**ucpA, Oxidoreductase UcpA, Escherichia coli**

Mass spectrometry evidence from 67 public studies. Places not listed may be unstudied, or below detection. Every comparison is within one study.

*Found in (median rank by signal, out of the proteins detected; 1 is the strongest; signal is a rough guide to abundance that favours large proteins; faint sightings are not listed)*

cultured cells (Escherichia coli with Escherichia virus T7) [no. 590 of 2700 (1 study)]
cultured cells (Escherichia coli with Piromyces finnis) [no. 450 of 1600 (1 study)]
cultured cells [no. 530 of 1800 (53 studies, middle half 440 to 680)]
cultured cells (Escherichia coli with Eggerthella lenta) [no. 460 of 1300 (1 study)]
adhered cells [no. 470 of 1000 (1 study)]
biofilm [no. 720 of 2100 (2 studies, 660 to 790)]
cultured cells (Escherichia coli with Escherichia phage hildybeyeler) [no. 860 of 2400 (1 study)]
bdelloplasts (Escherichia coli with Bdellovibrio bacteriovorus) [no. 470 of 670 (1 study)]

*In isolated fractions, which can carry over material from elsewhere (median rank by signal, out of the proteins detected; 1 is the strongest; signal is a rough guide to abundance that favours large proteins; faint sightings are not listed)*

cultured cells, membrane vesicles [no. 280 of 1500 (1 study)]
cultured cells, membrane vesicles, gradient fraction 8 [no. 330 of 2000 (1 study)]
cultured cells, membrane vesicles, gradient fraction 10 [no. 260 of 1100 (1 study)]
cultured cells, insoluble fraction [no. 360 of 1500 (2 studies, 190 to 540)]
cultured cells, membrane vesicles, gradient fraction 11 [no. 420 of 1900 (1 study)]
cultured cells, membrane vesicles, gradient fraction 7 [no. 440 of 2000 (1 study)]
cultured cells, membranes [no. 560 of 2000 (1 study)]
cultured cells, membrane vesicles, gradient fraction 6 [no. 580 of 2000 (1 study)]

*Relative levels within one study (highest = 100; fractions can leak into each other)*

fractions of cultured cells: membrane vesicles, gradient fraction 8 100, membrane vesicles 95, membrane vesicles, gradient fraction 10 77, membrane vesicles, gradient fraction 11 72, down to membrane vesicles, gradient fraction 3 46
fractions of cultured cells: Tris-soluble fraction 100, Tris/Triton X-100-soluble fraction 8

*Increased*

Escherichia coli clinical strain MS14387 cells; human serum vs RPMI medium, 2 h: 1.5× (n=6)
Escherichia coli K-12 cultures grown in LB; carbon starvation (4 h in M9 salts without carbon) vs exponential growth in LB: 2.3× (n=2)
Escherichia coli K-12 MG1655 cells grown in Gutnick minimal medium and nitrogen-starved for 24 h; hfq deletion vs wild type: 1.5× (n=3)
engineered formatotrophic Escherichia coli K4 strains carrying the mevalonate pathway plasmid; evolved K4Me2 vs K4e parental strain, during mevalonate production: 2.2× (n=4)
engineered formatotrophic Escherichia coli K4 strains; K4M* strain vs K4e parental strain: 2.2× (n=3)
engineered formatotrophic Escherichia coli K4 strains; evolved K4Me1 vs K4e parental strain: 2.4× (n=3)
engineered formatotrophic Escherichia coli K4 strains; evolved K4Me2 vs K4e parental strain: 2.9× (n=3)
human SNU-C5 colorectal cancer cells; EPEC-0 infection (2 h) vs uninfected: 8.2× (n=2)
human SNU-C5 colorectal cancer cells; EPEC-1 infection (2 h) vs uninfected: 58× (n=2)
human SNU-C5 colorectal cancer cells; EPEC-2 infection (2 h) vs uninfected: 32× (n=2)
human SNU-C5 colorectal cancer cells; EPEC-1 TirAA infection (2 h) vs uninfected: 61× (n=2)

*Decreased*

Escherichia coli cells; pta mutant vs wild type: 1.9× (n=3)
Escherichia coli MG1655 cells grown in LB; dnaKJ deletion vs wild type: 1.5× (n=2)
Escherichia coli K-12 cells; editing-deficient IleRS vs wild-type IleRS, both with clpB deletion and norvaline added: 2.1× (n=4)
Escherichia coli K-12 cells; valine added vs no addition, editing-deficient IleRS with clpB deletion: 1.9× (n=4)
Escherichia coli K-12 cells; norvaline added vs no addition, editing-deficient IleRS with clpB deletion: 2.1× (n=4)
Escherichia coli K-12 cells; norvaline added vs no addition, editing-deficient IleRS: 2.3× (n=4)
Escherichia coli K12 cells recovered from titanium discs after 24 h; nanopillar surface NW-850-5 vs smooth titanium control surface: 1.6× (n=3)
Escherichia coli K-12 MG1655 cells grown in Gutnick minimal medium and nitrogen-starved for 24 h; sdsR deletion vs wild type: 1.6× (n=3)
Escherichia coli ATCC 25922 grown to early stationary phase in Mueller-Hinton broth; nitroxoline-resistant mutant M1 vs wild type: 2.1× (n=4)
Escherichia coli ATCC 25922 grown to early stationary phase in Mueller-Hinton broth; nitroxoline-resistant mutant M7 vs wild type: 1.6× (n=4)
Escherichia coli ATCC 25922 grown to early stationary phase in Mueller-Hinton broth; nitroxoline-resistant mutant M10 vs wild type: 2.3× (n=4)
Escherichia coli K-12 MG1655 cultures; lon E240K suppressor vs rnpA49 parent, both at 30 C: 1.8× (n=2)
Escherichia coli K-12 MG1655 cultures; lon E240K suppressor vs rnpA49 parent, both at 40 C: 1.7× (n=2)
Escherichia coli K-12 MG1655 cultures; 5x rnpA49 amplification vs rnpA49 parent, both at 30 C: 1.4× (n=2)
Escherichia coli K-12 MG1655 cultures; 5x rnpA49 amplification vs rnpA49 parent, both at 40 C: 1.4× (n=2)
Escherichia coli clinical isolate FI14 cultures in LB medium; recA deletion vs wild type, both treated with ciprofloxacin: 1.6× (n=6)
Escherichia coli BW25113 cells grown anaerobically in LB with nitrate; 2,2'-dipyridyl (iron chelation) vs no chelator, in tusA deletion: 1.8× (n=3)
Escherichia coli ATCC 25922 cells grown in LB to early stationary phase; corramycin (0.125x MIC) vs DMSO: 2× (n=4)

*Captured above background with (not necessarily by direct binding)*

photoaffinity probe streptavidin pull-downs from Escherichia coli K-12 lysate; phosphohistidine analog probe pull-down vs methyl control probe pull-down: 2.4× (n=3)
soluble lysate of Escherichia coli on Ni-NTA columns; Resc4 pull-down vs column without bait: 3.4× (n=2)

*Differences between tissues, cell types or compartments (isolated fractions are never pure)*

Escherichia coli K-12 MG1655 cells grown in LB to early stationary phase; Tris/Triton X-100-soluble fraction vs Tris-soluble fraction: 8.7× lower (n=3)